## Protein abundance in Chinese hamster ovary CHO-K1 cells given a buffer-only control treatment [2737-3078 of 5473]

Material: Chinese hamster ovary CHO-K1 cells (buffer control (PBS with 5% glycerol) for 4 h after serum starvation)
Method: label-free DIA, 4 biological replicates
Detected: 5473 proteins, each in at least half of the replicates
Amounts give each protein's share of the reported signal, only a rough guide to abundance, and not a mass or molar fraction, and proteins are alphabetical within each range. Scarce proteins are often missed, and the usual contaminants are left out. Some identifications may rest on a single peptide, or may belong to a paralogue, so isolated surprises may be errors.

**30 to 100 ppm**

| gene | description |
| --- | --- |
| Acadvl | Very long-chain specific acyl-CoA dehydrogenase, mitochondrial |
| Acsf3 | Acyl-CoA synthetase family member 3 |
| Akap8 | A-kinase anchor protein 8 |
| Akr1e2 | 1,5-anhydro-D-fructose reductase |
| Ap3m1 | AP-3 complex subunit mu-1 |
| Armc8 | Armadillo repeat-containing protein 8 |
| Armcx3 | Armadillo repeat containing, X-linked 3 |
| Atxn7l3b | Ataxin 7-like 3B |
| Cblb | E3 ubiquitin-protein ligase CBL |
| Ccdc93 | Coiled-coil domain-containing protein 93 |
| Ccndbp1 | Cyclin-D1-binding protein 1 |
| Cdc20 | Cell division cycle 20 |
| Cdc42ep4 | Cdc42 effector protein 4 |
| Cdk5rap3 | CDK5 regulatory subunit-associated protein 3 |
| Chaf1a | Chromatin assembly factor 1 subunit A |
| Chd1 | DNA helicase |
| Comtd1 | Catechol O-methyltransferase domain-containing protein 1 |
| Ctnna1 | Catenin alpha-1 |
| D2hgdh | D-2-hydroxyglutarate dehydrogenase, mitochondrial |
| Dmap1 | DNA methyltransferase 1-associated protein 1 |
| DOHH | Deoxyhypusine hydroxylase |
| Echdc1 | Ethylmalonyl-CoA decarboxylase |
| Ero1b | ERO1-like protein beta |
| Fbxo22 | F-box only protein 22 |
| Fkbp5 | peptidylprolyl isomerase |
| Ftsj1 | Putative tRNA (cytidine(32)/guanosine(34)-2'-O)-methyltransferase |
| Gabarapl2 | GABA type A receptor associated protein like 2 |
| Gcc2 | GRIP and coiled-coil domain containing 2 |
| Gemin2 | Gem-associated protein 2 |
| Glod4 | Component of gems 4 |
| Gmpr2 | GMP reductase |
| Gnpnat1 | Glucosamine 6-phosphate N-acetyltransferase |
| Gpat3 | Glycerol-3-phosphate acyltransferase 3 |
| Gtf2e1 | General transcription factor II E, polypeptide 1 (alpha subunit) |
| H671_1g1219 | Ragulator complex protein LAMTOR5 |
| H671_3g10407 | Golgi membrane protein 1 |
| H671_3g8566 | Ragulator complex protein LAMTOR1 |
| Hras | small monomeric GTPase |
| Hs1bp3 | HCLS1-binding protein 3 |
| Htatip2 | Oxidoreductase HTATIP2 |
| I79_000125 | RNA polymerase-associated protein LEO1 |
| I79_000397 | Multidrug resistance-associated protein 4 |
| I79_000989 | ubiquitinyl hydrolase 1 |
| I79_001169 | Nesprin-1 |
| I79_001729 | Aldehyde dehydrogenase |
| I79_002074 | Beta-1,3-glucosyltransferase |
| I79_002163 | Poly(A)-specific ribonuclease PARN |
| I79_002201 | Protein LSM14-like B |
| I79_002293 | Exocyst complex component 8 |
| I79_002887 | Zinc transporter ZIP13 |
| I79_002899 | Formin-binding protein 4 |
| I79_003102 | ribonuclease Z |
| I79_003614 | Ran-binding protein 9 |
| I79_003902 | Ras-related protein Rab-24 |
| I79_004040 | Synaptojanin-2-binding protein |
| I79_004289 | Anaphase-promoting complex subunit 5 |
| I79_004315 | CAP-Gly domain-containing linker protein 1 |
| I79_004766 | CDP-diacylglycerol--glycerol-3-phosphate 3-phosphatidyltransferase |
| I79_004852 | Kinesin-like protein KIF14 |
| I79_005039 | protein-tyrosine-phosphatase |
| I79_005195 | Striatin-3 |
| I79_006063 | Cell division cycle and apoptosis regulator protein 1 |
| I79_006371 | Saccharopine dehydrogenase-like oxidoreductase |
| I79_006558 | Guanine nucleotide-binding protein subunit alpha-13 |
| I79_006647 | Mannose-1-phosphate guanyltransferase beta |
| I79_006654 | Dystroglycan 1 |
| I79_006865 | Transcription termination factor 2 |
| I79_007916 | SUMO-conjugating enzyme UBC9 |
| I79_008389 | Serine/threonine-protein kinase N1 |
| I79_009136 | Nucleotide exchange factor SIL1 |
| I79_009299 | 2-(3-amino-3-carboxypropyl)histidine synthase subunit 2 |
| I79_009425 | non-specific serine/threonine protein kinase |
| I79_009516 | Synaptosomal-associated protein 29 |
| I79_009573 | Kin of IRRE-like protein 1 |
| I79_009730 | Poly [ADP-ribose] polymerase |
| I79_009930 | Collagen alpha-1(XII) chain |
| I79_010081 | Vacuolar protein-sorting-associated protein 36 |
| I79_010300 | Protein kinase C iota type |
| I79_010461 | Guanine nucleotide-binding protein G(O) subunit alpha |
| I79_010592 | Cyclin-K |
| I79_010598 | Ena/VASP-like protein |
| I79_010621 | Glutamate--cysteine ligase |
| I79_010650 | Coiled-coil domain-containing protein 138 |
| I79_010767 | F-box only protein 27 |
| I79_010901 | Histone acetyltransferase |
| I79_011074 | Cullin-4A |
| I79_011226 | Ras-related GTP-binding protein |
| I79_011384 | E3 ubiquitin-protein ligase UBR5 |
| I79_011573 | MAGUK p55 subfamily member 3 |
| I79_011629 | General transcription factor II-I |
| I79_011888 | Sulfide:quinone oxidoreductase, mitochondrial |
| I79_012377 | long-chain-fatty-acid--CoA ligase |
| I79_012595 | Chromodomain-helicase-DNA-binding protein 1-like |
| I79_012978 | F-actin monooxygenase |
| I79_013483 | Protein timeless-like |
| I79_013589 | G2/mitotic-specific cyclin-B1 |
| I79_013678 | Cytokine-like nuclear factor N-PAC |
| I79_014025 | Zinc finger CCHC domain-containing protein 3 |
| I79_014057 | Amyloid beta A4 precursor protein-binding family B member 1-interacting protein |
| I79_014285 | 60S ribosomal protein L7a |
| I79_014641 | BTB/POZ domain-containing protein KCTD15 |
| I79_014646 | 60 kDa SS-A/Ro ribonucleoprotein |
| I79_014665 | Protein unc-84-like A |
| I79_014922 | BRISC complex subunit Abro1 |
| I79_015014 | 60S ribosomal protein L32 |
| I79_015161 | Torsin-3A |
| I79_015701 | CTP synthase (glutamine hydrolyzing) |
| I79_015721 | Biorientation of chromosomes in cell division protein 1-like |
| I79_015820 | Poly(A) RNA polymerase, mitochondrial |
| I79_015881 | CUE domain-containing protein 2 |
| I79_016036 | Sepiapterin reductase |
| I79_016219 | RNA pseudouridylate synthase domain containing 2 |
| I79_016243 | Armadillo repeat-containing protein 10 |
| I79_016329 | Ras-related protein Rab-31 |
| I79_016548 | UPF0681 protein KIAA1033 |
| I79_016905 | Dihydrolipoyllysine-residue succinyltransferase component of 2-oxoglutarate dehydrogenase complex, mitochondrial |
| I79_016947 | Myosin-VI |
| I79_017022 | WD repeat-containing protein 26 |
| I79_017464 | Integrin-linked kinase-associated serine/threonine phosphatase 2C |
| I79_017733 | 3-phosphoinositide-dependent protein kinase 1 |
| I79_017750 | Plexin-B2 |
| I79_017845 | NADH dehydrogenase [ubiquinone] 1 alpha subcomplex subunit 3 |
| I79_018045 | V-type proton ATPase subunit C |
| I79_018182 | Lysine-specific demethylase 2A |
| I79_018439 | Adaptin ear-binding coat-associated protein 1 |
| I79_018531 | Signal transducing adapter molecule 2 |
| I79_018843 | protein-serine/threonine phosphatase |
| I79_019221 | RNA helicase |
| I79_019226 | LEM domain-containing protein 2 |
| I79_019420 | Histone acetyltransferase |
| I79_019553 | BUD13 homolog |
| I79_019635 | HECT-type E3 ubiquitin transferase |
| I79_019708 | Bis(5'-nucleosyl)-tetraphosphatase [asymmetrical] |
| I79_019887 | Bromodomain adjacent to zinc finger domain protein 1A |
| I79_019923 | N-acetylglucosamine-6-sulfatase |
| I79_020104 | hydroxymethylbilane synthase |
| I79_020105 | Vacuolar protein sorting-associated protein 11 homolog |
| I79_020129 | Cytochrome b-c1 complex subunit 7 |
| I79_020597 | Putative G-protein coupled receptor 125 |
| I79_020648 | Exosome complex exonuclease RRP43 |
| I79_020872 | RBR-type E3 ubiquitin transferase |
| I79_021041 | NF-kappa-B essential modulator |
| I79_021159 | Vacuolar proton pump subunit B |
| I79_021166 | Syntaxin-7 |
| I79_021395 | Putative TRAF4-associated factor 1 |
| I79_021610 | La-related protein 7 |
| I79_021771 | NHL repeat-containing protein 2 |
| I79_022111 | Receptor-interacting serine/threonine-protein kinase 1 |
| I79_022301 | Calcium/calmodulin-dependent protein kinase type II delta chain |
| I79_022708 | Protein FAM40A |
| I79_023459 | 39S ribosomal protein L46, mitochondrial |
| I79_023783 | Large ribosomal subunit protein mL44 |
| I79_023844 | RING-type E3 ubiquitin transferase |
| I79_024352 | Enoyl-CoA hydratase, mitochondrial |
| I79_024681 | cAMP-regulated phosphoprotein 19 |
| I79_024904 | Guanine nucleotide-binding protein subunit alpha |
| I79_025305 | Protein FAM162A |
| I79_025707 | U2-associated protein SR140 |
| I79_025832 | HBS1-like protein |
| Ints11 | Integrator complex subunit 11 |
| Ints13 | Cell cycle regulator Mat89Bb-like |
| Ints3 | Integrator complex subunit 3 |
| Ints4 | Integrator complex subunit 4 |
| Klc4 | Kinesin light chain |
| LOC100756555 | Acyl-CoA-binding protein |
| LOC100762694 | Serine (or cysteine) peptidase inhibitor, clade B, member 8 |
| LOC100773890 | Translational activator of cytochrome c oxidase 1 |
| LOC103158544 | N-terminal amino-acid N(alpha)-acetyltransferase NatA |
| Map2k3 | mitogen-activated protein kinase kinase |
| Mbnl1 | Muscleblind like splicing regulator 1 |
| Mccc2 | methylcrotonoyl-CoA carboxylase |
| Mcrip1 | Mapk-regulated corepressor-interacting protein 1 |
| MED20 | Mediator of RNA polymerase II transcription subunit 20 |
| Mrm3 | Mitochondrial rRNA methyltransferase 3 |
| Mrps15 | Small ribosomal subunit protein uS15m |
| Mtmr2 | Phosphatidylinositol-3,5-bisphosphate 3-phosphatase MTMR2 |
| Nagk | N-acetyl-D-glucosamine kinase |
| Ncaph2 | Condensin-2 complex subunit H2 |
| Ndufa9 | NADH dehydrogenase [ubiquinone] 1 alpha subcomplex subunit 9, mitochondrial |
| Ndufaf3 | NADH dehydrogenase [ubiquinone] 1 alpha subcomplex assembly factor 3 |
| Nek1 | non-specific serine/threonine protein kinase |
| Nudt9 | ADP-ribose pyrophosphatase, mitochondrial |
| Nusap1 | Nucleolar and spindle-associated protein 1 |
| Ociad2 | OCIA domain containing 2 |
| Osbpl9 | Oxysterol-binding protein |
| Otud6b | ubiquitinyl hydrolase 1 |
| Pam16 | Mitochondrial import inner membrane translocase subunit Tim16 |
| Phpt1 | 14 kDa phosphohistidine phosphatase |
| Pmf1 | Polyamine-modulated factor 1 |
| Pnkp | Bifunctional polynucleotide phosphatase/kinase |
| Poglut2 | KDEL motif-containing protein 1 |
| Ppp2r5e | Serine/threonine-protein phosphatase 2A 56 kDa regulatory subunit |
| Psrc1 | Proline/serine-rich coiled-coil 1 |
| Pxk | PX domain-containing protein kinase-like protein |
| Rabepk | Rab9 effector protein with kelch motifs |
| Saraf | Store-operated calcium entry-associated regulatory factor |
| Sestd1 | SEC14 and spectrin domains 1 |
| Shq1 | Protein SHQ1 homolog |
| Smpd4 | Sphingomyelin phosphodiesterase 4 |
| Ssu72 | RNA polymerase II subunit A C-terminal domain phosphatase SSU72 |
| Stxbp3 | Syntaxin-binding protein 3 |
| Tbc1d13 | TBC1 domain family member 13 |
| Tkfc | Triokinase/FMN cyclase |
| Tollip | Toll-interacting protein |
| Trappc5 | Trafficking protein particle complex subunit 5 |
| Trmt5 | tRNA (guanine(37)-N1)-methyltransferase |
| Ttc37 | SKI3 subunit of superkiller complex |
| Ttpal | Alpha-tocopherol transfer protein-like |
| Tut1 | Speckle targeted PIP5K1A-regulated poly(A) polymerase |
| URM1 | Ubiquitin-related modifier 1 |
| Usp36 | ubiquitinyl hydrolase 1 |
| Wdr11 | Bromodomain and WD repeat-containing protein 2 |
| Yif1a | Protein YIF1 |

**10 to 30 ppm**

| gene | name |
| --- | --- |
| Abhd14b | Putative protein-lysine deacylase ABHD14B |
| Acp2 | Lysosomal acid phosphatase |
| Arf4 | ADP-ribosylation factor |
| ATP6 | ATP synthase subunit a |
| B3galt6 | Hexosyltransferase |
| Calcoco2 | Calcium-binding and coiled-coil domain-containing protein 2 |
| Ccdc115 | Coiled-coil domain containing 115 |
| Cdc40 | Cell division cycle 40 |
| Cyth1 | Cytohesin-1 |
| Dars2 | Aspartate--tRNA ligase, mitochondrial isoform X1 |
| Dtd1 | D-aminoacyl-tRNA deacylase |
| Ebpl | Emopamil-binding protein-like |
| Exoc2 | Exocyst complex component 2 |
| GATC | Glutamyl-tRNA(Gln) amidotransferase subunit C, mitochondrial |
| Gpalpp1 | GPALPP motifs-containing protein 1 |
| Gpn1 | GPN-loop GTPase |
| Gtf2h4 | General transcription factor IIH subunit 4 |
| H671_2g6371 | GDP-L-fucose synthase |
| H671_4g13274 | BTB/POZ domain-containing adapter for CUL3-mediated RhoA degradation protein 3 |
| H671_7g18352 | pyrroline-5-carboxylate reductase |
| I79_000133 | Myosin-Va |
| I79_000613 | Disks large-like 1 |
| I79_001569 | Thyroid adenoma-associated protein-like |
| I79_001700 | Integrator complex subunit 1 |
| I79_001724 | Transmembrane protein 11 |
| I79_002367 | Charged multivesicular body protein 6 |
| I79_003040 | Dihydrolipoamide acetyltransferase component of pyruvate dehydrogenase complex |
| I79_003259 | WD repeat-containing protein 82 |
| I79_003420 | MMS19 nucleotide excision repair protein |
| I79_003441 | Phosphate transporter |
| I79_003921 | ADP-ribosylation factor-like protein 10 |
| I79_004088 | Beta-centractin |
| I79_004313 | Vacuolar protein sorting-associated protein 33A |
| I79_004682 | non-specific serine/threonine protein kinase |
| I79_004894 | Transducin-like enhancer protein 3 |
| I79_005446 | Histidine triad nucleotide-binding protein 1 |
| I79_005753 | Alpha-galactosidase |
| I79_006058 | KIF-binding protein |
| I79_006117 | 40S ribosomal protein S2 |
| I79_006440 | Electron transfer flavoprotein-ubiquinone oxidoreductase |
| I79_007847 | Transcription factor AP-2 gamma |
| I79_007982 | Protein misato-like 1 |
| I79_008135 | Nucleolar complex protein 4-like |
| I79_008236 | Stromal membrane-associated protein 2 |
| I79_008473 | non-specific serine/threonine protein kinase |
| I79_008730 | Uncharacterized protein KIAA0319 |
| I79_008808 | non-specific serine/threonine protein kinase |
| I79_009089 | protein-tyrosine-phosphatase |
| I79_009134 | Cytoplasmic protein NCK1 |
| I79_009189 | Ubiquitin-conjugating enzyme E2 R1 |
| I79_009411 | KDEL motif-containing protein 2 |
| I79_011290 | Elongator complex protein 6 |
| I79_012210 | Polyadenylate-binding protein 4 |
| I79_012278 | Putative RNA-binding protein 3 |
| I79_012584 | Neurogenic locus notch-like protein 2 |
| I79_013138 | H-2 class I histocompatibility antigen, D-D alpha chain |
| I79_013785 | 39S ribosomal protein L32, mitochondrial |
| I79_014877 | Ribose-phosphate pyrophosphokinase 1 |
| I79_014904 | Pre-rRNA-processing protein TSR1 homolog |
| I79_014993 | SCY1-like protein 2 |
| I79_015034 | Tumor protein D52 |
| I79_015118 | Mitochondrial assembly of ribosomal large subunit protein 1 |
| I79_015182 | Prolow-density lipoprotein receptor-related protein 1 |
| I79_015242 | Mutated melanoma-associated antigen 1-like protein 1 |
| I79_015325 | E3 ubiquitin-protein ligase RNF25 |
| I79_015434 | Protein SOLO |
| I79_015728 | Protein FAM136A |
| I79_015908 | U5 small nuclear ribonucleoprotein TSSC4 |
| I79_016282 | DNA repair protein XRCC1 |
| I79_016755 | Large ribosomal subunit protein eL30 |
| I79_016932 | WD repeat-containing protein 91 |
| I79_017191 | Cohesin subunit SA-1 |
| I79_017453 | RNA-binding protein 7 |
| I79_017758 | Lipase maturation factor |
| I79_018113 | Nidogen-1 |
| I79_018146 | NF-kappa-B inhibitor alpha |
| I79_018181 | Lysine-specific demethylase 2A |
| I79_018519 | Protein strawberry notch-like 1 |
| I79_018578 | 40S ribosomal protein S2 |
| I79_018930 | Regulated endocrine-specific protein 18 |
| I79_019244 | WD repeat-containing protein 46 |
| I79_019247 | Vacuolar protein sorting-associated protein 52-like |
| I79_019519 | Rab GTPase-binding effector protein 2 |
| I79_019528 | PRUNE2 |
| I79_019547 | non-specific serine/threonine protein kinase |
| I79_020322 | RNA exonuclease 4 |
| I79_020780 | Cysteine-rich protein 1 |
| I79_021194 | Huntingtin-interacting protein 1-related protein |
| I79_021326 | Lactadherin |
| I79_021504 | Phosphatidylinositol 3,4,5-trisphosphate 5-phosphatase 2 |
| I79_022094 | Exosome component 10 |
| I79_023487 | Syntaxin-5 |
| I79_024205 | long-chain-fatty-acid--CoA ligase |
| I79_024377 | Collagen alpha-2(V) chain |
| I79_024882 | non-specific serine/threonine protein kinase |
| I79_025752 | Endoplasmic reticulum-Golgi intermediate compartment protein |
| I79_026142 | mRNA turnover protein 4-like |
| Incenp | Inner centromere protein |
| Iqgap3 | IQ motif containing GTPase activating protein 3 |
| Katna1 | Katanin p60 ATPase-containing subunit A1 |
| LOC100751742 | E3 ubiquitin-protein ligase RNF113A |
| LOC100765686 | Importin subunit alpha |
| LOC100770947 | Kinesin family member 1B |
| LOC100773172 | Mitochondrial nucleoid factor 1 |
| Man1a2 | alpha-1,2-Mannosidase |
| Mfn2 | Mitofusin-2 |
| Mre11 | Double-strand break repair protein |
| Mrpl24 | Large ribosomal subunit protein uL24m |
| Myd88 | Myeloid differentiation primary response protein MyD88 |
| Nab2 | NGFI-A-binding protein 2 |
| Ndufaf1 | Complex I intermediate-associated protein 30, mitochondrial |
| Ndufb3 | NADH dehydrogenase [ubiquinone] 1 beta subcomplex subunit 3 |
| Osbpl3 | Oxysterol-binding protein |
| PIGU | GPI-anchor transamidase component PIGU |
| Plcd1 | Phosphoinositide phospholipase C |
| Pygo2 | Pygopus 2 |
| Scyl1 | N-terminal kinase-like protein |
| Sema3b | Semaphorin-3B |
| Shc1 | SHC-transforming protein 1 |
| Spag7 | Sperm-associated antigen 7 |
| Sra1 | Steroid receptor RNA activator 1 |
| Stk4 | non-specific serine/threonine protein kinase |
| Tbrg4 | FAST kinase domain-containing protein 4 |
| Tm9sf1 | Transmembrane 9 superfamily member |
| Trabd | TraB domain containing |
| Urod | Uroporphyrinogen decarboxylase |
| Vars2 | Valine--tRNA ligase, mitochondrial |
| Xrn1 | 5'-3' exoribonuclease 1 |
| Zc3h7b | Zinc finger CCCH domain-containing protein 7B |